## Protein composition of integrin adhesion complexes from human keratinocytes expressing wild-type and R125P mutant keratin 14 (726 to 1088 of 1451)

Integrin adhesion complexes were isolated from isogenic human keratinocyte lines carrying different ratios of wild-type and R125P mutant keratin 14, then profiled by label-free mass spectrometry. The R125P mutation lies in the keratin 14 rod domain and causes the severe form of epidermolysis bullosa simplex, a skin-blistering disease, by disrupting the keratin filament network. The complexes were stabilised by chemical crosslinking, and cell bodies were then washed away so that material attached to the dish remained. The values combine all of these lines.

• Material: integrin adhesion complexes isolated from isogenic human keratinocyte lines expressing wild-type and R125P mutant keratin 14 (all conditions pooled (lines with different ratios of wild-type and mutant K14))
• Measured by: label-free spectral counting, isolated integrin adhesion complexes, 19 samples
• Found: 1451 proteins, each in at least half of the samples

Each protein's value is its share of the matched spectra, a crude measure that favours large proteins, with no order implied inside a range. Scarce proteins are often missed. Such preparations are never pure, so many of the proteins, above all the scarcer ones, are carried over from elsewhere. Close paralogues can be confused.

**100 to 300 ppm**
• ACSL3 – Fatty acid CoA ligase Acsl3 [known location: mitochondrion and peroxisome]
• ADAMTSL4 – ADAMTS-like protein 4 [known location: secreted and extracellular space]
• ADD3 – Gamma-adducin [known location: cytoplasm and cytoskeleton]
• ADNP – Activity-dependent neuroprotector homeobox protein [known location: nucleus and chromosome]
• AFDN – Afadin [known location: cell junction and adherens junction]
• AIMP1 – Aminoacyl tRNA synthase complex-interacting multifunctional protein 1 [known location: nucleus and cytoplasm]
• ALDOC – Fructose-bisphosphate aldolase C
• ALYREF – THO complex subunit 4 [known location: nucleus and cytoplasm]
• AP1G1 – AP-1 complex subunit gamma-1 [known location: Golgi and cytoplasmic vesicle]
• AP2A2 – AP-2 complex subunit alpha-2 [known location: cell membrane and membrane]
• API5 – Apoptosis inhibitor 5 [known location: nucleus and cytoplasm]
• ARPC5 – Actin-related protein 2/3 complex subunit 5 [known location: cytoplasm and cytoskeleton]
• ARSI – Arylsulfatase I [known location: secreted and endoplasmic reticulum]
• ATIC – Bifunctional purine biosynthesis protein ATIC [known location: cytoplasm and cytosol]
• ATP5F1A – ATP synthase F(1) complex subunit alpha, mitochondrial [known location: mitochondrion and cell membrane]
• ATP5F1B – ATP synthase F(1) complex subunit beta, mitochondrial [known location: mitochondrion]
• BCAS2 – Pre-mRNA-splicing factor SPF27 [known location: nucleus and nucleolus]
• C1QTNF3 – Complement C1q tumor necrosis factor-related protein 3 [known location: secreted]
• CALR – Calreticulin [known location: endoplasmic reticulum and cytoplasm]
• CAPNS1 – Calpain small subunit 1 [known location: cytoplasm and cell membrane]
• CAPZA2 – F-actin-capping protein subunit alpha-2
• CAST – Calpastatin
• CDC37 – Hsp90 co-chaperone Cdc37 [known location: cytoplasm]
• CDK4 – Cyclin-dependent kinase 4 [known location: cytoplasm and nucleus]
• CHERP – Calcium homeostasis endoplasmic reticulum protein [known location: cytoplasm and perinuclear region]
• COPB2 – Coatomer subunit beta' [known location: cytoplasm and cytosol]
• COPE – Coatomer subunit epsilon [known location: cytoplasm and Golgi]
• COTL1 – Coactosin-like protein [known location: cytoplasm and cytoskeleton]
• CPSF3 – Cleavage and polyadenylation specificity factor subunit 3 [known location: nucleus]
• CPSF6 – Cleavage and polyadenylation specificity factor subunit 6 [known location: nucleus and nucleoplasm]
• CSNK2A2 – Casein kinase II subunit alpha' [known location: nucleus and cytoplasm]
• CTBP1 – C-terminal-binding protein 1 [known location: cytoplasm and nucleus]
• CTPS1 – CTP synthase 1 [known location: cytoplasm and cytosol]
• DDX10 – Probable ATP-dependent RNA helicase DDX10 [known location: cytoplasm and nucleus]
• DDX23 – Probable ATP-dependent RNA helicase DDX23 [known location: nucleus and chromosome]
• DDX24 – ATP-dependent RNA helicase DDX24 [known location: cytoplasm and nucleus]
• DDX39A – ATP-dependent RNA helicase DDX39A [known location: nucleus and cytoplasm]
• DDX46 – Probable ATP-dependent RNA helicase DDX46 [known location: nucleus and cajal body]
• DDX47 – Probable ATP-dependent RNA helicase DDX47 [known location: nucleus and nucleolus]
• DNAJA1 – DnaJ homolog subfamily A member 1 [known location: membrane and cytoplasm]
• DPYSL2 – Dihydropyrimidinase-related protein 2 [known location: cytoplasm and cytosol]
• DYNLL2 – Dynein light chain 2, cytoplasmic [known location: cytoplasm and cytoskeleton]
• EEF1B2 – Elongation factor 1-beta
• EIF3CL – Eukaryotic translation initiation factor 3 subunit C-like protein [known location: cytoplasm]
• EIF3D – Eukaryotic translation initiation factor 3 subunit D [known location: cytoplasm]
• EIF4B – Eukaryotic translation initiation factor 4B
• ELP1 – Elongator complex protein 1 [known location: cytoplasm and nucleus]
• EMD – Emerin [known location: nucleus]
• EPB41L1 – Band 4.1-like protein 1 [known location: cytoplasm and cytoskeleton]
• ERH – Enhancer of rudimentary homolog [known location: nucleus]
• ETF1 – Eukaryotic peptide chain release factor subunit 1 [known location: cytoplasm]
• EXOSC10 – Exosome complex component 10 [known location: cytoplasm and nucleus]
• FLOT1 – Flotillin-1 [known location: cell membrane and endosome]
• FUS – RNA-binding protein FUS [known location: nucleus]
• FXR1 – RNA-binding protein FXR1 [known location: cytoplasm and cytoplasmic ribonucleoprotein granule]
• GANAB – Neutral alpha-glucosidase AB [known location: endoplasmic reticulum and Golgi]
• GEMIN4 – Gem-associated protein 4 [known location: cytoplasm and nucleus]
• GEMIN5 – Gem-associated protein 5 [known location: nucleus and nucleoplasm]
• GOLGA4 – Golgin subfamily A member 4 [known location: cytoplasm and Golgi]
• GPS1 – COP9 signalosome complex subunit 1 [known location: cytoplasm and nucleus]
• GSTO1 – Glutathione S-transferase omega-1 [known location: cytoplasm and cytosol]
• GTF3C5 – General transcription factor 3C polypeptide 5 [known location: nucleus]
• H1-5 – Histone H1.5 [known location: nucleus and chromosome]
• HAT1 – Histone acetyltransferase type B catalytic subunit [known location: nucleus and mitochondrion]
• HECTD1 – E3 ubiquitin-protein ligase HECTD1
• HSPD1 – 60 kDa heat shock protein, mitochondrial [known location: mitochondrion]
• HUWE1 – E3 ubiquitin-protein ligase HUWE1 [known location: cytoplasm and nucleus]
• IGF2BP1 – Insulin-like growth factor 2 mRNA-binding protein 1 [known location: nucleus and cytoplasm]
• IMPDH1 – Inosine-5'-monophosphate dehydrogenase 1 [known location: cytoplasm and nucleus]
• IPO9 – Importin-9 [known location: cytoplasm and nucleus]
• KEAP1 – Kelch-like ECH-associated protein 1 [known location: cytoplasm and nucleus]
• KIF11 – Kinesin-like protein KIF11 [known location: cytoplasm and cytoskeleton]
• KNTC1 – Kinetochore-associated protein 1 [known location: cytoplasm and nucleus]
• KPNA3 – Importin subunit alpha-4 [known location: cytoplasm and nucleus]
• KPNA4 – Importin subunit alpha-3 [known location: cytoplasm and nucleus]
• KRT72 – Keratin, type II cytoskeletal 72
• LGALS3BP – Galectin-3-binding protein [known location: secreted and extracellular space]
• LGALS8 – Galectin-8 [known location: cytoplasmic vesicle and cytoplasm]
• MAP2K1 – Dual specificity mitogen-activated protein kinase kinase 1 [known location: cytoplasm and cytoskeleton]
• MAP4K4 – Mitogen-activated protein kinase kinase kinase kinase 4 [known location: cytoplasm]
• MAT2A – S-adenosylmethionine synthase isoform type-2
• MCM4 – DNA replication licensing factor MCM4 [known location: nucleus and chromosome]
• MDH2 – Malate dehydrogenase, mitochondrial [known location: mitochondrion]
• MMS19 – MMS19 nucleotide excision repair protein homolog [known location: nucleus and cytoplasm]
• MTA1 – Metastasis-associated protein MTA1 [known location: nucleus and cytoplasm]
• NACA – Nascent polypeptide-associated complex subunit alpha [known location: cytoplasm and nucleus]
• NAGK – N-acetyl-D-glucosamine kinase
• NIBAN2 – Protein Niban 2 [known location: cytoplasm and cytosol]
• NIP7 – 60S ribosome subunit biogenesis protein NIP7 homolog [known location: nucleus and nucleolus]
• NOC2L – Nucleolar complex protein 2 homolog [known location: nucleus and nucleoplasm]
• NOP10 – H/ACA ribonucleoprotein complex subunit 3 [known location: nucleus and nucleolus]
• NUP188 – Nucleoporin NUP188 [known location: nucleus and nuclear pore complex]
• NUP43 – Nucleoporin Nup43 [known location: chromosome and centromere]
• PCNT – Pericentrin [known location: cytoplasm and cytoskeleton]
• PDCD4 – Programmed cell death protein 4 [known location: nucleus and cytoplasm]
• PDLIM7 – PDZ and LIM domain protein 7 [known location: cytoplasm and cytoskeleton]
• PICALM – Phosphatidylinositol-binding clathrin assembly protein [known location: cell membrane and membrane]
• PNP – Purine nucleoside phosphorylase [known location: cytoplasm]
• POF1B – Protein POF1B [known location: cell junction and tight junction]
• POLR2E – DNA-directed RNA polymerases I, II, and III subunit RPABC1 [known location: nucleus and nucleolus]
• POLR2G – DNA-directed RNA polymerase II subunit RPB7 [known location: nucleus]
• POLR2H – DNA-directed RNA polymerases I, II, and III subunit RPABC3 [known location: nucleus and nucleolus]
• POP1 – Ribonucleases P/MRP protein subunit POP1 [known location: nucleus and nucleolus]
• PPIB – Peptidyl-prolyl cis-trans isomerase B [known location: virion and endoplasmic reticulum]
• PPP2R2A – Serine/threonine-protein phosphatase 2A 55 kDa regulatory subunit B alpha isoform
• PPP6C – Serine/threonine-protein phosphatase 6 catalytic subunit [known location: mitochondrion and cytoplasm]
• PPP6R2 – Serine/threonine-protein phosphatase 6 regulatory subunit 2 [known location: cytoplasm]
• PRDX4 – Peroxiredoxin-4 [known location: cytoplasm and endoplasmic reticulum]
• PRPF40A – Pre-mRNA-processing factor 40 homolog A [known location: nucleus]
• PSMA5 – Proteasome subunit alpha type-5 [known location: cytoplasm and nucleus]
• PSMB2 – Proteasome subunit beta type-2 [known location: cytoplasm and nucleus]
• PSMB6 – Proteasome subunit beta type-6 [known location: cytoplasm and nucleus]
• PSMC3 – 26S proteasome regulatory subunit 6A [known location: cytoplasm and nucleus]
• PSMD1 – 26S proteasome non-ATPase regulatory subunit 1
• PSMD12 – 26S proteasome non-ATPase regulatory subunit 12
• PSMD3 – 26S proteasome non-ATPase regulatory subunit 3
• PTPN1 – Tyrosine-protein phosphatase non-receptor type 1 [known location: endoplasmic reticulum]
• RAB14 – Ras-related protein Rab-14 [known location: recycling endosome and early endosome membrane]
• RAB2A – Ras-related protein Rab-2A [known location: endoplasmic reticulum and melanosome]
• RAB8A – Ras-related protein Rab-8A [known location: cell membrane and Golgi]
• RALA – Ras-related protein Ral-A [known location: cell membrane and cleavage furrow]
• RBBP4 – Histone-binding protein RBBP4 [known location: nucleus and chromosome]
• RBM28 – RNA-binding protein 28 [known location: nucleus and nucleolus]
• RHOA – Transforming protein RhoA [known location: cell membrane and cytoplasm]
• RNASE7 – Ribonuclease 7 [known location: secreted]
• ROCK1 – Rho-associated protein kinase 1 [known location: cytoplasm and cytoskeleton]
• RPL14 – Large ribosomal subunit protein eL14 [known location: cytoplasm]
• RPL21 – Large ribosomal subunit protein eL21 [known location: cytoplasm and cytosol]
• RPL30 – Large ribosomal subunit protein eL30 [known location: cytoplasm]
• RPL34 – Large ribosomal subunit protein eL34 [known location: cytoplasm and cytosol]
• RPL35 – Large ribosomal subunit protein uL29 [known location: cytoplasm]
• RPN1 – Dolichyl-diphosphooligosaccharide--protein glycosyltransferase subunit 1 [known location: endoplasmic reticulum and melanosome]
• RPRD1B – Regulation of nuclear pre-mRNA domain-containing protein 1B [known location: nucleus]
• RPS23 – Small ribosomal subunit protein uS12 [known location: cytoplasm and cytosol]
• RPS3A – Small ribosomal subunit protein eS1 [known location: cytoplasm and nucleus]
• RPS7 – Small ribosomal subunit protein eS7 [known location: cytoplasm and cytoskeleton]
• RSU1 – Ras suppressor protein 1
• RTRAF – RNA transcription, translation and transport factor protein [known location: nucleus and cytoplasm]
• S100A14 – Protein S100-A14 [known location: cytoplasm]
• S100A16 – Protein S100-A16 [known location: nucleus and nucleolus]
• SART3 – Spliceosome associated factor 3, U4/U6 recycling protein [known location: nucleus and nucleoplasm]
• SBDS – Ribosome maturation protein SBDS [known location: cytoplasm and nucleus]
• SCRIB – Protein scribble homolog [known location: cell membrane and cell junction]
• SEMA3C – Semaphorin-3C [known location: secreted]
• SET – Protein SET [known location: cytoplasm and cytosol]
• SF3B6 – Splicing factor 3B subunit 6 [known location: nucleus]
• SMARCB1 – SWI/SNF-related matrix-associated actin-dependent regulator of chromatin subfamily B member 1 [known location: nucleus]
• SNRNP70 – U1 small nuclear ribonucleoprotein 70 kDa [known location: nucleus and nucleoplasm]
• SNRPA – U1 small nuclear ribonucleoprotein A [known location: nucleus]
• SNRPGP15 – Putative small nuclear ribonucleoprotein G-like protein 15 [known location: nucleus]
• SNU13 – NHP2-like protein 1 [known location: nucleus and nucleolus]
• SON – Protein SON [known location: nucleus]
• SORD – Sorbitol dehydrogenase [known location: mitochondrion and cell projection]
• STRN – Striatin [known location: cytoplasm and membrane]
• SUGT1 – Protein SGT1 homolog [known location: cytoplasm and nucleus]
• TBL3 – Transducin beta-like protein 3 [known location: nucleus and nucleolus]
• TCERG1 – Transcription elongation regulator 1 [known location: nucleus]
• THRB – Thyroid hormone receptor beta [known location: nucleus]
• TOR1AIP1 – Torsin-1A-interacting protein 1 [known location: nucleus]
• TPT1 – Translationally-controlled tumor protein [known location: cytoplasm]
• TRIP6 – Thyroid receptor-interacting protein 6 [known location: cytoplasm and cytoskeleton]
• TSG101 – Tumor susceptibility gene 101 protein [known location: cytoplasm and early endosome membrane]
• TUBA1C – Tubulin alpha-1C chain [known location: cytoplasm and cytoskeleton]
• U2AF1 – Splicing factor U2AF 35 kDa subunit [known location: nucleus]
• U2SURP – U2 snRNP-associated SURP motif-containing protein [known location: nucleus]
• UGP2 – UTP--glucose-1-phosphate uridylyltransferase [known location: cytoplasm]
• USO1 – General vesicular transport factor p115 [known location: cytoplasm and cytosol]
• UTP6 – U3 small nucleolar RNA-associated protein 6 homolog [known location: nucleus and nucleolus]
• VDAC1 – Non-selective voltage-gated ion channel VDAC1 [known location: mitochondrion and cell membrane]
• VPS4B – Vacuolar protein sorting-associated protein 4B [known location: late endosome membrane]
• WDR77 – Methylosome protein WDR77 [known location: nucleus and cytoplasm]
• WNT10A – Protein Wnt-10a [known location: secreted and extracellular space]
• ZW10 – Centromere/kinetochore protein zw10 homolog [known location: cytoplasm and endoplasmic reticulum]

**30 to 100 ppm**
• AASDHPPT – L-aminoadipate-semialdehyde dehydrogenase-phosphopantetheinyl transferase [known location: cytoplasm and cytosol]
• ABCE1 – ATP-binding cassette sub-family E member 1 [known location: cytoplasm and mitochondrion]
• ACAT2 – Acetyl-CoA acetyltransferase, cytosolic [known location: cytoplasm and cytosol]
• ACTBL2 – Beta-actin-like protein 2 [known location: cytoplasm and cytoskeleton]
• ADD1 – Alpha-adducin [known location: cytoplasm and cytoskeleton]
• ADK – Adenosine kinase [known location: nucleus and cytoplasm]
• AKAP13 – A-kinase anchor protein 13 [known location: cytoplasm and cytosol]
• ALDH1A3 – Retinaldehyde dehydrogenase 3 [known location: cytoplasm]
• ALPP – Alkaline phosphatase, placental type [known location: cell membrane]
• ANLN – Anillin [known location: nucleus and cytoplasm]
• ANXA4 – Annexin A4 [known location: zymogen granule membrane]
• AP3M1 – AP-3 complex subunit mu-1 [known location: Golgi and cytoplasmic vesicle membrane]
• ARFGAP1 – ADP-ribosylation factor GTPase-activating protein 1 [known location: cytoplasm and Golgi]
• ARL3 – ADP-ribosylation factor-like protein 3 [known location: Golgi and cytoplasm]
• ASCC3 – Activating signal cointegrator 1 complex subunit 3 [known location: nucleus and cytoplasm]
• BANF1 – Barrier-to-autointegration factor [known location: nucleus and chromosome]
• BCCIP – BRCA2 and CDKN1A-interacting protein [known location: nucleus and cytoplasm]
• BMP1 – Bone morphogenetic protein 1 [known location: Golgi and secreted]
• BMS1 – Ribosome biogenesis protein BMS1 homolog [known location: nucleus and nucleolus]
• BOLA2 – BolA-like protein 2 [known location: cytoplasm and nucleus]
• CAB39 – Calcium-binding protein 39 [known location: cytoplasm]
• CARM1 – Histone-arginine methyltransferase CARM1 [known location: nucleus and cytoplasm]
• CDC42 – Cell division control protein 42 homolog [known location: cell membrane and cytoplasm]
• CDK7 – Cyclin-dependent kinase 7 [known location: nucleus and cytoplasm]
• CIT – Citron Rho-interacting kinase [known location: cytoplasm]
• CLINT1 – Clathrin interactor 1 [known location: cytoplasm and perinuclear region]
• CLIP1 – CAP-Gly domain-containing linker protein 1 [known location: cytoplasm and cytoskeleton]
• CLUH – Clustered mitochondria protein homolog [known location: cytoplasm and cytoplasmic granule]
• CNOT3 – CCR4-NOT transcription complex subunit 3 [known location: cytoplasm and nucleus]
• COL4A2 – Collagen alpha-2(IV) chain [known location: secreted and extracellular space]
• CROCC – Rootletin [known location: cytoplasm and cytoskeleton]
• CSRP1 – Cysteine and glycine-rich protein 1 [known location: nucleus]
• CSTB – Cystatin-B [known location: cytoplasm and nucleus]
• CSTF3 – Cleavage stimulation factor subunit 3 [known location: nucleus]
• DAB2IP – Disabled homolog 2-interacting protein [known location: cytoplasm and cell membrane]
• DCAF13 – DDB1- and CUL4-associated factor 13 [known location: nucleus and nucleolus]
• DCTN4 – Dynactin subunit 4 [known location: cytoplasm and cytoskeleton]
• DDX20 – Probable ATP-dependent RNA helicase DDX20 [known location: cytoplasm and nucleus]
• DDX41 – Probable ATP-dependent RNA helicase DDX41 [known location: nucleus and cytoplasm]
• DDX52 – Probable ATP-dependent RNA helicase DDX52 [known location: nucleus and nucleolus]
• DGKA – Diacylglycerol kinase alpha [known location: cytoplasm and cytosol]
• DNAJA2 – DnaJ homolog subfamily A member 2 [known location: membrane]
• DNAJC7 – DnaJ homolog subfamily C member 7 [known location: cytoplasm and nucleus]
• DNMT1 – DNA (cytosine-5)-methyltransferase 1 [known location: nucleus]
• DNPEP – Aspartyl aminopeptidase [known location: cytoplasm]
• DNTTIP2 – Deoxynucleotidyltransferase terminal-interacting protein 2 [known location: nucleus and nucleolus]
• DRG1 – Developmentally-regulated GTP-binding protein 1 [known location: nucleus and cytoplasm]
• EEF1E1 – Eukaryotic translation elongation factor 1 epsilon-1 [known location: cytoplasm and cytosol]
• EHD2 – EH domain-containing protein 2 [known location: cell membrane and membrane]
• EIF2S2 – Eukaryotic translation initiation factor 2 subunit 2 [known location: cytoplasm and cytosol]
• EIF3K – Eukaryotic translation initiation factor 3 subunit K [known location: nucleus and cytoplasm]
• EIF4H – Eukaryotic translation initiation factor 4H [known location: cytoplasm and perinuclear region]
• EMG1 – Ribosomal RNA small subunit methyltransferase NEP1 [known location: nucleus and nucleolus]
• EPHA2 – Ephrin type-A receptor 2 [known location: cell membrane and cell projection]
• EXOSC2 – Exosome complex component RRP4 [known location: cytoplasm and nucleus]
• EXOSC6 – Exosome complex component MTR3 [known location: cytoplasm and nucleus]
• FEN1 – Flap endonuclease 1 [known location: nucleus and nucleolus]
• FKBP1A – Peptidyl-prolyl cis-trans isomerase FKBP1A [known location: cytoplasm and cytosol]
• FRYL – Protein furry homolog-like
• GIPC1 – PDZ domain-containing protein GIPC1 [known location: cytoplasm and membrane]
• GLYR1 – Cytokine-like nuclear factor N-PAC [known location: nucleus and chromosome]
• GNL3 – Guanine nucleotide-binding protein-like 3 [known location: nucleus and nucleolus]
• GOT2 – Aspartate aminotransferase, mitochondrial [known location: mitochondrion and cell membrane]
• GPRC5A – Retinoic acid-induced protein 3 [known location: cell membrane and cytoplasmic vesicle membrane]
• GSPT1 – Eukaryotic peptide chain release factor GTP-binding subunit ERF3A
• GSS – Glutathione synthetase
• GTF3C3 – General transcription factor 3C polypeptide 3 [known location: nucleus]
• HARS1 – Histidine--tRNA ligase, cytoplasmic [known location: cytoplasm]
• HDAC1 – Histone deacetylase 1 [known location: nucleus]
• HNRNPAB – Heterogeneous nuclear ribonucleoprotein A/B [known location: nucleus and cytoplasm]
• HNRNPH2 – Heterogeneous nuclear ribonucleoprotein H2 [known location: nucleus and nucleoplasm]
• HNRNPUL1 – Heterogeneous nuclear ribonucleoprotein U-like protein 1 [known location: nucleus]
• HNRNPUL2 – Heterogeneous nuclear ribonucleoprotein U-like protein 2 [known location: nucleus]
• IDH1 – Isocitrate dehydrogenase [NADP] cytoplasmic [known location: cytoplasm and cytosol]
• IFI16 – Gamma-interferon-inducible protein 16 [known location: nucleus and cytoplasm]
• IGF2 – Insulin-like growth factor 2 [known location: secreted]
• IK – Protein Red [known location: nucleus and nucleoplasm]
• IMMT – MICOS complex subunit MIC60 [known location: mitochondrion]
• IPO4 – Importin-4 [known location: cytoplasm and nucleus]
• KIF2A – Kinesin-like protein KIF2A [known location: cytoplasm and cytoskeleton]
• KPNA6 – Importin subunit alpha-7
• KRR1 – KRR1 small subunit processome component homolog [known location: nucleus and nucleolus]
• KRT3 – Keratin, type II cytoskeletal 3
• KRT31 – Keratin, type I cuticular Ha1
• KRT34 – Keratin, type I cuticular Ha4
• KRT6C – Keratin, type II cytoskeletal 6C
• KRT80 – Keratin, type II cytoskeletal 80
• LANCL1 – Glutathione S-transferase LANCL1 [known location: cytoplasm and cell membrane]
• LLGL1 – Lethal(2) giant larvae protein homolog 1 [known location: early endosome membrane and Golgi]
• LRPPRC – Leucine-rich PPR motif-containing protein, mitochondrial [known location: mitochondrion and nucleus]
• MACROH2A1 – Core histone macro-H2A.1 [known location: nucleus and chromosome]
• MAP4 – Microtubule-associated protein 4 [known location: cytoplasm and cytoskeleton]
• MCM3AP – Germinal-center associated nuclear protein [known location: nucleus and nuclear pore complex]
• MDH1 – Malate dehydrogenase, cytoplasmic [known location: cytoplasm and cytosol]
• MDK – Midkine [known location: secreted]
• MIF – Macrophage migration inhibitory factor [known location: secreted and cytoplasm]
• MMP14 – Matrix metalloproteinase-14 [known location: cell membrane and melanosome]
• MMP28 – Matrix metalloproteinase-28 [known location: secreted and extracellular space]
• MSH6 – DNA mismatch repair protein Msh6 [known location: nucleus and chromosome]
• NCAPD2 – Condensin complex subunit 1 [known location: nucleus and cytoplasm]
• NHP2 – H/ACA ribonucleoprotein complex subunit 2 [known location: nucleus and nucleolus]
• NIFK – MKI67 FHA domain-interacting nucleolar phosphoprotein [known location: nucleus and nucleolus]
• NOC3L – Nucleolar complex protein 3 homolog [known location: nucleus and nucleolus]
• NOL7 – U3 small nucleolar RNA-associated protein NOL7 [known location: nucleus and nucleolus]
• NOLC1 – Nucleolar and coiled-body phosphoprotein 1 [known location: nucleus and nucleolus]
• NPM3 – Nucleoplasmin-3 [known location: nucleus and nucleolus]
• NT5C2 – Cytosolic purine 5'-nucleotidase [known location: cytoplasm and cytosol]
• NUP50 – Nuclear pore complex protein Nup50 [known location: nucleus and nuclear pore complex]
• NXF1 – Nuclear RNA export factor 1 [known location: nucleus and nucleoplasm]
• OLA1 – Obg-like ATPase 1 [known location: cytoplasm and nucleus]
• PACSIN3 – Protein kinase C and casein kinase substrate in neurons protein 3 [known location: cytoplasm and cell membrane]
• PAFAH1B1 – Platelet-activating factor acetylhydrolase IB subunit beta [known location: cytoplasm and cytoskeleton]
• PARN – Poly(A)-specific ribonuclease PARN [known location: nucleus and cytoplasm]
• PDCD10 – Programmed cell death protein 10 [known location: cytoplasm and Golgi]
• PDIA6 – Protein disulfide-isomerase A6 [known location: endoplasmic reticulum and cell membrane]
• PEBP1 – Phosphatidylethanolamine-binding protein 1 [known location: cytoplasm]
• PELP1 – Proline-, glutamic acid- and leucine-rich protein 1 [known location: nucleus and nucleolus]
• PFKP – ATP-dependent 6-phosphofructokinase, platelet type [known location: cytoplasm]
• PFN2 – Profilin-2 [known location: cytoplasm and cytoskeleton]
• PHB2 – Prohibitin-2 [known location: mitochondrion and cytoplasm]
• POLDIP3 – Polymerase delta-interacting protein 3 [known location: nucleus and cytoplasm]
• POLR2C – DNA-directed RNA polymerase II subunit RPB3 [known location: nucleus]
• PPAN – Suppressor of SWI4 1 homolog [known location: nucleus and nucleolus]
• PPP1CC – Serine/threonine-protein phosphatase PP1-gamma catalytic subunit [known location: cytoplasm and nucleus]
• PRKAA1 – 5'-AMP-activated protein kinase catalytic subunit alpha-1 [known location: cytoplasm and nucleus]
• PRKAR1A – cAMP-dependent protein kinase type I-alpha regulatory subunit [known location: cell membrane]
• PRP4K – Serine/threonine-protein kinase PRP4 homolog [known location: nucleus and chromosome]
• PRPF3 – U4/U6 small nuclear ribonucleoprotein Prp3 [known location: nucleus]
• PSAT1 – Phosphoserine aminotransferase
• PSMD14 – 26S proteasome non-ATPase regulatory subunit 14
• PSMD7 – 26S proteasome non-ATPase regulatory subunit 7
• PSPC1 – Paraspeckle component 1 [known location: nucleus and nucleolus]
• PTPN12 – Tyrosine-protein phosphatase non-receptor type 12 [known location: cytoplasm and cell junction]
• PTPRF – Receptor-type tyrosine-protein phosphatase F [known location: membrane]
• QSOX1 – Sulfhydryl oxidase 1 [known location: Golgi and secreted]
• RAB1B – Ras-related protein Rab-1B [known location: cytoplasm and membrane]
• RAB5C – Ras-related protein Rab-5C [known location: cell membrane and early endosome membrane]
• RAB7A – Ras-related protein Rab-7a [known location: cytoplasmic vesicle and phagosome membrane]
• RBM22 – Pre-mRNA-splicing factor RBM22 [known location: nucleus and cytoplasm]
• RBM27 – RNA-binding protein 27 [known location: cytoplasm and nucleus]
• RPL19 – Large ribosomal subunit protein eL19 [known location: cytoplasm]
• RPL23A – Large ribosomal subunit protein uL23 [known location: cytoplasm and nucleus]
• RPL27A – Large ribosomal subunit protein uL15 [known location: cytoplasm]
• RPL31 – Large ribosomal subunit protein eL31 [known location: cytoplasm]
• RPL7L1 – Ribosomal protein uL30-like
• RPS5 – Small ribosomal subunit protein uS7 [known location: cytoplasm and nucleus]
• RTKN – Rhotekin
• SAFB – Scaffold attachment factor B1 [known location: nucleus]
• SAMD9 – Sterile alpha motif domain-containing protein 9 [known location: cytoplasm]
• SAP18 – Histone deacetylase complex subunit SAP18 [known location: nucleus and cytoplasm]
• SART1 – U4/U6.U5 tri-snRNP-associated protein 1 [known location: nucleus]
• SEC16A – Protein transport protein Sec16A [known location: endoplasmic reticulum and Golgi]
• SEC23A – Protein transport protein Sec23A [known location: cytoplasmic vesicle and copii-coated vesicle membrane]
• SEH1L – Nucleoporin SEH1 [known location: chromosome and centromere]
• SERPING1 – Plasma protease C1 inhibitor [known location: secreted]
• SLC25A3 – Solute carrier family 25 member 3 [known location: mitochondrion]
• SMARCA1 – SWI/SNF-related matrix-associated actin-dependent regulator of chromatin subfamily A member 1 [known location: nucleus and chromosome]
• SNRPF – Small nuclear ribonucleoprotein F [known location: cytoplasm and cytosol]
• SP100 – Nuclear autoantigen Sp-100 [known location: nucleus and pml body]
• SRC – Proto-oncogene tyrosine-protein kinase Src [known location: cell membrane and mitochondrion]
• STAG2 – Cohesin subunit SA-2 [known location: nucleus and chromosome]
• STAT6 – Signal transducer and activator of transcription 6 [known location: cytoplasm and nucleus]
• TALDO1 – Transaldolase [known location: nucleus and cytoplasm]
• TBC1D15 – TBC1 domain family member 15 [known location: cytoplasm]
• TBC1D2 – TBC1 domain family member 2A [known location: cytoplasm and cytoplasmic vesicle]
• TEX10 – Testis-expressed protein 10 [known location: nucleus and nucleoplasm]
• THOC1 – THO complex subunit 1 [known location: nucleus and nucleoplasm]
• THOC3 – THO complex subunit 3 [known location: nucleus]
• TMEM33 – Transmembrane protein 33 [known location: endoplasmic reticulum and melanosome]
• TNS3 – Tensin-3 [known location: cell junction and focal adhesion]
• TP53BP1 – TP53-binding protein 1 [known location: nucleus and chromosome]
• TP63 – Tumor protein 63 [known location: nucleus]
• TPM2 – Tropomyosin beta chain [known location: cytoplasm and cytoskeleton]
• TRIO – Triple functional domain protein [known location: cytoplasm and cell projection]
• TUBB3 – Tubulin beta-3 chain [known location: cytoplasm and cytoskeleton]
• U2AF2 – Splicing factor U2AF 65 kDa subunit [known location: nucleus]
• UBE2I – SUMO-conjugating enzyme UBC9 [known location: nucleus and cytoplasm]
• UBR4 – E3 ubiquitin-protein ligase UBR4 [known location: cytoplasm and cytoskeleton]
• UFD1 – Ubiquitin recognition factor in ER-associated degradation protein 1 [known location: nucleus and cytoplasm]
• UHRF1 – E3 ubiquitin-protein ligase UHRF1 [known location: nucleus]
• UPP1 – Uridine phosphorylase 1
• USP15 – Ubiquitin carboxyl-terminal hydrolase 15 [known location: cytoplasm and nucleus]
• UTP14A – U3 small nucleolar RNA-associated protein 14 homolog A [known location: nucleus and nucleolus]
• UTRN – Utrophin [known location: postsynaptic cell membrane and cytoplasm]
• VASP – Vasodilator-stimulated phosphoprotein [known location: cytoplasm and cytoskeleton]
• VPS16 – Vacuolar protein sorting-associated protein 16 homolog [known location: late endosome membrane and lysosome]
• WDR3 – WD repeat-containing protein 3 [known location: nucleus and nucleolus]
• WDR5 – WD repeat-containing protein 5 [known location: nucleus]
• XAB2 – Pre-mRNA-splicing factor SYF1 [known location: nucleus]
• ZWILCH – Protein zwilch homolog [known location: chromosome and centromere]